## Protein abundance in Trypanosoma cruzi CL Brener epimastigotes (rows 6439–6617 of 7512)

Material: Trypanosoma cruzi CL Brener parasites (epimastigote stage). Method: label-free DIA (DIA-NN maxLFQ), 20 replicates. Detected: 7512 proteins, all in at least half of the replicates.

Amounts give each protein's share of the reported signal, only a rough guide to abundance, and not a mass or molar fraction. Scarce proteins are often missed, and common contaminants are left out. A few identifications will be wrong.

6439. Tc00.1047053510531.40, Trichohyalin [Q4DEW2]	5.5 ppm
6440. Tc00.1047053503953.59, Mitochondrial DNA polymerase beta-PAK, putative [Q4D0V9]	5.5 ppm
6441. Tc00.1047053510181.150, Caltractin, putative [Q4DDH8]	5.5 ppm
6442. Tc00.1047053509381.10, Mitochondrial import receptor subunit, putative [Q4CP94]	5.5 ppm
6443. Tc00.1047053508409.329, Calcineurin-like phosphoesterase domain-containing protein [Q4DWR4]	5.4 ppm
6444. Tc00.1047053506525.140, Protein kinase, putative [Q4DK21]	5.4 ppm, detected in 13 of 20
6445. Tc00.1047053507765.50, MIT domain-containing protein [Q4DFU7]	5.4 ppm
6446. Tc00.1047053504047.30, Kinesin-like protein [Q4D7U0]	5.4 ppm
6447. Tc00.1047053511627.70, Uncharacterized protein [Q4D836]	5.4 ppm, detected in 19 of 20
6448. Tc00.1047053506755.200, SKP1 component POZ domain-containing protein [Q4DWJ6]	5.4 ppm
6449. Tc00.1047053511055.50, [RNA-polymerase]-subunit kinase [Q4D1Y3]	5.4 ppm, detected in 18 of 20
6450. Tc00.1047053509053.110, Ubiquitin fusion degradation protein 2, putative [Q4DG09]	5.4 ppm
6451. Tc00.1047053508831.80, Uncharacterized protein [Q4DX20]	5.4 ppm
6452. Tc00.1047053503891.30, Phosphatidylinositol-4-phosphate 5-kinase, putative [Q4D5V0]	5.4 ppm, detected in 15 of 20
6453. Tc00.1047053503969.20, Uncharacterized protein [Q4CP12]	5.4 ppm
6454. Tc00.1047053508821.30, Uncharacterized protein [Q4CXI7]	5.4 ppm
6455. Tc00.1047053509647.100, Uncharacterized protein [Q4DPA8]	5.4 ppm
6456. Tc00.1047053510421.110, Uncharacterized protein [Q4DXR9]	5.4 ppm
6457. Tc00.1047053506295.140, Trichohyalin [Q4DEQ2]	5.4 ppm
6458. Tc00.1047053510119.60, Uncharacterized protein [Q4CXH7]	5.4 ppm
6459. Tc00.1047053510325.60, Uncharacterized protein [Q4CXX9]	5.4 ppm
6460. Tc00.1047053511131.20, Transcription factor IIIC subunit 5 HTH domain-containing protein [Q4DA66]	5.4 ppm, detected in 16 of 20
6461. Tc00.1047053510963.5, Uncharacterized protein [Q4D3U0]	5.4 ppm
6462. Tc00.1047053506637.60, Uncharacterized protein [Q4DD02]	5.4 ppm
6463. Tc00.1047053511421.150, Leucine-rich domain-containing protein [Q4DWQ1]	5.4 ppm, detected in 17 of 20
6464. Tc00.1047053504111.49, Tubulin binding cofactor C-like domain-containing protein [Q4D254]	5.3 ppm, detected in 17 of 20
6465. Tc00.1047053511321.50, Uncharacterized protein [Q4DCF7]	5.3 ppm
6466. Tc00.1047053509073.40, ODAD1 central coiled coil region domain-containing protein [Q4DCS6]	5.3 ppm
6467. Tc00.1047053508817.170, Uncharacterized protein [Q4DKD6]	5.3 ppm
6468. Tc00.1047053510823.10, Uncharacterized protein [Q4D997]	5.3 ppm
6469. Tc00.1047053503939.110, Uncharacterized protein [Q4DLK1]	5.3 ppm
6470. Tc00.1047053429257.10, H/ACA ribonucleoprotein complex subunit [Q4CNT7]	5.3 ppm
6471. Tc00.1047053510351.80, C3H1-type domain-containing protein [Q4D8Z2]	5.3 ppm
6472. Tc00.1047053511527.20, DNA 3'-5' helicase [Q4D5K3]	5.3 ppm
6473. Tc00.1047053506627.80, SET domain-containing protein [Q4D9C7]	5.3 ppm
6474. Tc00.1047053511737.30, GRAM domain-containing protein [Q4D5Z3]	5.3 ppm
6475. Tc00.1047053509683.60, Uncharacterized protein [Q4DLT8]	5.3 ppm
6476. Tc00.1047053504257.20, Uncharacterized protein [Q4CWQ1]	5.3 ppm, detected in 19 of 20
6477. Tc00.1047053509205.60, Uncharacterized protein [Q4D7E9]	5.3 ppm, detected in 11 of 20
6478. Tc00.1047053510349.30, Phosphatidylinositol-4-phosphate 5-kinase, putative [Q4D3S3]	5.3 ppm
6479. Tc00.1047053508153.770, Multicopper oxidase [Q4E616]	5.3 ppm
6480. Tc00.1047053511157.9, Neurobeachin/beige protein, putative [Q4CMM6]	5.3 ppm, detected in 16 of 20
6481. Tc00.1047053511127.80, Uncharacterized protein [Q4E411]	5.3 ppm
6482. Tc00.1047053508995.69, Uncharacterized protein [Q4D9Q8]	5.3 ppm, detected in 18 of 20
6483. Tc00.1047053506477.30, Tubulin--tyrosine ligase-like protein 5 [Q4D5R1]	5.2 ppm
6484. Tc00.1047053507925.20, Uncharacterized protein [Q4D362]	5.2 ppm
6485. Tc00.1047053509507.49, Mitotic cyclin, putative [Q4CZL9]	5.2 ppm
6486. Tc00.1047053509047.30, Uncharacterized protein [Q4D6D9]	5.2 ppm
6487. Tc00.1047053510513.20, Leucine-rich repeat protein (LRRP) [Q4D222]	5.2 ppm, detected in 19 of 20
6488. Tc00.1047053510099.40, Uncharacterized protein [Q4DAE8]	5.2 ppm
6489. Tc00.1047053507467.110, Uncharacterized protein [Q4DI39]	5.2 ppm
6490. Tc00.1047053509237.50, tRNA:m(4)X modification enzyme TRM13 [Q4DJT4]	5.2 ppm, detected in 19 of 20
6491. Tc00.1047053507527.20, WW domain-containing protein [Q4CZ62]	5.2 ppm, detected in 17 of 20
6492. Tc00.1047053507023.150, Uncharacterized protein [Q4DZ70]	5.2 ppm
6493. Tc00.1047053508141.80, CRAL-TRIO domain-containing protein [Q4D636]	5.2 ppm
6494. Tc00.1047053507209.40, Protein kinase, putative [Q4D156]	5.2 ppm, detected in 19 of 20
6495. Tc00.1047053504125.30, Ubiquitin carboxyl-terminal hydrolase [Q4DFS1]	5.2 ppm
6496. Tc00.1047053511361.60, Uncharacterized protein [Q4D3L7]	5.2 ppm
6497. Tc00.1047053510329.40, tRNA-uridine aminocarboxypropyltransferase [Q4E3K9]	5.2 ppm, detected in 17 of 20
6498. Tc00.1047053508577.80, Large ribosomal subunit protein mL46 N-terminal domain-containing protein [Q4DPC4]	5.2 ppm
6499. Tc00.1047053506857.70, Uncharacterized protein [Q4D9J3]	5.2 ppm, detected in 17 of 20
6500. Tc00.1047053506479.10, Uncharacterized protein [Q4DIB1]	5.2 ppm
6501. Tc00.1047053511693.30, Uncharacterized protein [Q4DG57]	5.2 ppm
6502. Tc00.1047053511207.10, DUF423 domain-containing protein [Q4CKL7]	5.2 ppm, detected in 15 of 20
6503. Tc00.1047053511313.10, PDEase domain-containing protein [Q4D1V3]	5.2 ppm, detected in 15 of 20
6504. Tc00.1047053503779.60, Uncharacterized protein [Q4CZD1]	5.2 ppm
6505. Tc00.1047053507709.20, MYND-type domain-containing protein [Q4DIW3]	5.2 ppm, detected in 12 of 20
6506. Tc00.1047053506401.350, Dynein heavy chain [Q4E3R0]	5.2 ppm
6507. Tc00.1047053511289.90, Complex 1 protein (LYR family) [Q4DD11]	5.2 ppm, detected in 19 of 20
6508. Tc00.1047053510407.70, PX domain-containing protein [Q4D7E0]	5.2 ppm
6509. Tc00.1047053510431.130, Membrane associated protein [Q4DXY1]	5.2 ppm, detected in 15 of 20
6510. Tc00.1047053436083.9, Uncharacterized protein [Q4CKB9]	5.2 ppm, detected in 16 of 20
6511. Tc00.1047053507517.30, GPN-loop GTPase 2 [Q4D8U2]	5.2 ppm
6512. Tc00.1047053508571.10, NadR/Ttd14 AAA domain-containing protein [Q4CLJ6]	5.2 ppm
6513. Tc00.1047053511003.130, Uncharacterized protein [Q4DNT7]	5.2 ppm
6514. Tc00.1047053507989.10, Uncharacterized protein [Q4CV27]	5.2 ppm, detected in 19 of 20
6515. Tc00.1047053509599.40, EF-hand domain-containing protein [Q4DP72]	5.2 ppm
6516. Tc00.1047053510661.140, Kinase [Q4DUH8]	5.2 ppm
6517. Tc00.1047053503581.10, REH2 DRSM domain-containing protein [Q4CU59]	5.2 ppm
6518. Tc00.1047053508323.120, Uncharacterized protein [Q4DFL0]	5.1 ppm
6519. Tc00.1047053508851.189, phosphoenolpyruvate mutase [Q4DJB5]	5.1 ppm, detected in 19 of 20
6520. Tc00.1047053503703.10, UBA domain-containing protein [Q4D870]	5.1 ppm
6521. Tc00.1047053509487.20, Uncharacterized protein [Q4CMY5]	5.1 ppm, detected in 19 of 20
6522. Tc00.1047053511069.4, Transketolase, putative [Q4CLV1]	5.1 ppm
6523. Tc00.1047053508051.40, Uncharacterized protein [Q4D0U1]	5.1 ppm
6524. Tc00.1047053507007.50, Uncharacterized protein [Q4DH46]	5.1 ppm
6525. Tc00.1047053509287.30, Uncharacterized protein [Q4E0B3]	5.1 ppm
6526. Tc00.1047053510105.30, Clathrin coat assembly protein, putative [Q4DZV1]	5.1 ppm
6527. Tc00.1047053508897.90, Uncharacterized protein [Q4D934]	5.1 ppm, detected in 17 of 20
6528. Tc00.1047053506605.190, Calponin-homology (CH) domain-containing protein [Q4DUW2]	5.1 ppm
6529. Tc00.1047053507001.130, G domain-containing protein [Q4DF16]	5.1 ppm
6530. Tc00.1047053439301.9, Uncharacterized protein [Q4CKE2]	5.1 ppm, detected in 18 of 20
6531. Tc00.1047053508241.90, HIT-type domain-containing protein [Q4DG27]	5.1 ppm
6532. Tc00.1047053511305.10, 5'-3' exonuclease XRNB, putative [Q4CW10]	5.1 ppm, detected in 19 of 20
6533. Tc00.1047053509161.90, WD domain, G-beta repeat [Q4DBB3]	5.1 ppm
6534. Tc00.1047053509875.180, Uncharacterized protein [Q4E0C5]	5.1 ppm
6535. Tc00.1047053510827.10, Uncharacterized protein [Q4CVN6]	5.1 ppm
6536. Tc00.1047053510609.130, SURP motif domain-containing protein [Q4DJL8]	5.1 ppm
6537. Tc00.1047053508153.1010, Uncharacterized protein [Q4E5Z5]	5.1 ppm, detected in 13 of 20
6538. Tc00.1047053511837.40, Uncharacterized protein [Q4DCA0]	5.1 ppm
6539. Tc00.1047053511233.100, Nudix hydrolase, putative [Q4DN64]	5.1 ppm
6540. Tc00.1047053510329.330, Uncharacterized protein [Q4E3I0]	5.1 ppm
6541. Tc00.1047053511417.90, Phosphate transporter [Q4D9P0]	5.1 ppm, detected in 17 of 20
6542. Tc00.1047053509537.10, Pre-mRNA splicing factor ATP-dependent RNA helicase, putative [Q4DBT2]	5.1 ppm
6543. Tc00.1047053510879.80, serine O-acetyltransferase [Q4DJX5]	5 ppm
6544. Tc00.1047053508879.20, Uncharacterized protein [Q4DXF4]	5 ppm
6545. Tc00.1047053508893.20, C2HC/C3H-type domain-containing protein [Q4CSD1]	5 ppm
6546. Tc00.1047053504827.90, Uncharacterized protein [Q4DNE5]	5 ppm, detected in 19 of 20
6547. Tc00.1047053511353.30, Sugar phosphate transporter domain-containing protein [Q4CZN0]	5 ppm
6548. Tc00.1047053510901.120, non-specific serine/threonine protein kinase [Q4DXC3]	5 ppm
6549. Tc00.1047053426675.9, Trans-sialidase, putative [Q4CKC3]	5 ppm, detected in 10 of 20
6550. Tc00.1047053507017.140, Zn-finger protein, putative [Q4DFD0]	5 ppm, detected in 17 of 20
6551. Tc00.1047053509379.20, Bacterial surface antigen (D15) domain-containing protein [Q4CQ17]	5 ppm, detected in 19 of 20
6552. Tc00.1047053508667.30, Uncharacterized protein [Q4CU14]	5 ppm, detected in 19 of 20
6553. Tc00.1047053511731.24, Uncharacterized protein [Q4D7G4]	5 ppm
6554. Tc00.1047053508741.370, Conserved oligomeric Golgi complex subunit 1 [Q4E335]	5 ppm
6555. Tc00.1047053508175.146, 60S ribosomal protein L23a, putative [Q4E2Y1]	5 ppm, detected in 13 of 20
6556. Tc00.1047053506661.140, Potassium channel domain-containing protein [Q4DHX0]	5 ppm, detected in 16 of 20
6557. Tc00.1047053504625.70, Kinetoplast DNA-associated protein, putative [Q4D678]	5 ppm, detected in 19 of 20
6558. Tc00.1047053507951.80, Present in the outer mitochondrial membrane proteome 25 [Q4DUT0]	5 ppm, detected in 12 of 20
6559. Tc00.1047053509605.10, Malonyl-CoA decarboxylase, mitochondrial, putative [Q4D0N0]	5 ppm, detected in 18 of 20
6560. Tc00.1047053503613.30, DNA repair protein, putative [Q4CYK4]	5 ppm, detected in 19 of 20
6561. Tc00.1047053503829.70, Exocyst complex component Sec10-like alpha-helical bundle domain-containing protein [Q4D1S9]	5 ppm, detected in 18 of 20
6562. Tc00.1047053507165.40, Uncharacterized protein [Q4CST8]	5 ppm
6563. Tc00.1047053506625.140, Methyltransferase domain-containing protein [Q4DUC7]	5 ppm, detected in 18 of 20
6564. Tc00.1047053510611.40, Ankyrin repeat protein [Q4D8E1]	5 ppm
6565. Tc00.1047053506351.80, Prolyl endopeptidase-like [Q4D786]	5 ppm, detected in 19 of 20
6566. Tc00.1047053510579.50, Uncharacterized protein [Q4D9L9]	5 ppm, detected in 13 of 20
6567. Tc00.1047053508153.860, Leucine-rich repeat protein (LRRP) [Q4E607]	5 ppm, detected in 17 of 20
6568. Tc00.1047053506473.14, Protein YIF1 [Q4CZI1]	5 ppm
6569. Tc00.1047053508461.230, Protein kinase, putative [Q4E4T9]	5 ppm, detected in 13 of 20
6570. Tc00.1047053511505.10, RNA pseudouridylate synthase, putative [Q4CQR7]	5 ppm, detected in 17 of 20
6571. Tc00.1047053506679.10, C3H1-type domain-containing protein [Q4E0A3]	5 ppm
6572. Tc00.1047053509011.70, Adrenodoxin, putative [Q4DDW9]	4.9 ppm, detected in 18 of 20
6573. Tc00.1047053507513.50, Heat shock 70 kDa protein, putative [Q4D918]	4.9 ppm
6574. Tc00.1047053506457.20, Transmembrane protein [Q4DGA4]	4.9 ppm, detected in 11 of 20
6575. Tc00.1047053510155.130, Uncharacterized protein [Q4E0G1]	4.9 ppm
6576. Tc00.1047053506435.134, Enriched in surface-labeled proteome protein 11 [Q4E320]	4.9 ppm
6577. Tc00.1047053510663.80, Tetrapyrrole methylase domain-containing protein [Q4D0X4]	4.9 ppm, detected in 17 of 20
6578. Tc00.1047053511419.60, Uncharacterized protein [Q4D191]	4.9 ppm, detected in 17 of 20
6579. Tc00.1047053510437.60, Uncharacterized protein [Q4D120]	4.9 ppm
6580. Tc00.1047053506181.120, Uncharacterized protein [Q4DHJ2]	4.9 ppm, detected in 16 of 20
6581. Tc00.1047053508457.40, Uncharacterized protein [Q4CS25]	4.9 ppm, detected in 19 of 20
6582. Tc00.1047053506097.9, Dynein heavy chain, putative [Q4CQ59]	4.9 ppm
6583. Tc00.1047053510241.20, Uncharacterized protein [Q4DD53]	4.9 ppm, detected in 10 of 20
6584. Tc00.1047053511807.270, Mitochondrial carrier protein [Q4E1B8]	4.9 ppm, detected in 19 of 20
6585. Tc00.1047053510973.20, Uncharacterized protein [Q4CQZ3]	4.9 ppm
6586. Tc00.1047053506213.70, WW domain-containing protein [Q4DC24]	4.9 ppm
6587. Tc00.1047053510877.110, Vps52 coiled-coil domain-containing protein [Q4DPU8]	4.9 ppm, detected in 19 of 20
6588. Tc00.1047053504153.320, Golgi reassembly stacking protein (GRASP homologue), putative [Q4E2Q1]	4.9 ppm
6589. Tc00.1047053511717.60, NYN domain-containing protein [Q4DJV5]	4.9 ppm
6590. Tc00.1047053509057.10, Uncharacterized protein [Q4CNH8]	4.9 ppm, detected in 14 of 20
6591. Tc00.1047053507521.10, Uncharacterized protein [Q4DND6]	4.9 ppm
6592. Tc00.1047053507711.270, Uncharacterized protein [Q4DZQ1]	4.9 ppm, detected in 19 of 20
6593. Tc00.1047053506631.20, Cardiolipin synthetase, putative [Q4CVT1]	4.9 ppm
6594. Tc00.1047053511389.100, Uncharacterized protein [Q4DIU2]	4.9 ppm, detected in 19 of 20
6595. Tc00.1047053511725.80, ABC transporter domain-containing protein [Q4DWI4]	4.9 ppm
6596. Tc00.1047053506211.240, Clathrin light chain [Q4DYJ4]	4.8 ppm, detected in 12 of 20
6597. Tc00.1047053509595.40, Uncharacterized protein [Q4D2B6]	4.8 ppm
6598. Tc00.1047053506835.40, Uncharacterized protein [Q4DGQ1]	4.8 ppm
6599. Tc00.1047053504103.10, Uncharacterized protein [Q4DBX4]	4.8 ppm
6600. Tc00.1047053506573.34, Uncharacterized protein [Q4D3J9]	4.8 ppm
6601. Tc00.1047053511823.50, Palmitoyltransferase [Q4CXZ9]	4.8 ppm
6602. Tc00.1047053403985.10, Retrotransposon hot spot (RHS) protein, putative [Q4CKQ5]	4.8 ppm
6603. Tc00.1047053508707.300, CNNM transmembrane domain-containing protein [Q4E247]	4.8 ppm
6604. Tc00.1047053511585.40, DNA-damage inducible protein DDI1-like protein, putative [Q4E178]	4.8 ppm
6605. Tc00.1047053503823.60, Uncharacterized protein [Q4DLH5]	4.8 ppm
6606. Tc00.1047053510149.30, Uncharacterized protein [Q4DHR2]	4.8 ppm
6607. Tc00.1047053504123.40, G domain-containing protein [Q4CVV4]	4.8 ppm
6608. Tc00.1047053503541.20, Uncharacterized protein [Q4CQ06]	4.8 ppm
6609. Tc00.1047053508461.160, Uncharacterized protein [Q4E4U4]	4.8 ppm
6610. Tc00.1047053511585.10, Uncharacterized protein [Q4E181]	4.8 ppm
6611. Tc00.1047053506467.10, Uncharacterized protein [Q4D0G9]	4.8 ppm, detected in 19 of 20
6612. Tc00.1047053506699.10, Uncharacterized protein [Q4CSI9]	4.8 ppm
6613. Tc00.1047053503877.10, Uncharacterized protein [Q4CML5]	4.8 ppm
6614. Tc00.1047053510119.40, Uncharacterized protein [Q4CXH9]	4.8 ppm
6615. Tc00.1047053508231.170, Rab-GAP TBC domain-containing protein [Q4DW59]	4.8 ppm, detected in 16 of 20
6616. Tc00.1047053510879.130, PNPLA domain-containing protein [Q4DJX0]	4.8 ppm
6617. Tc00.1047053506867.10, Endonuclease G, putative [Q4CVR0]	4.8 ppm, detected in 12 of 20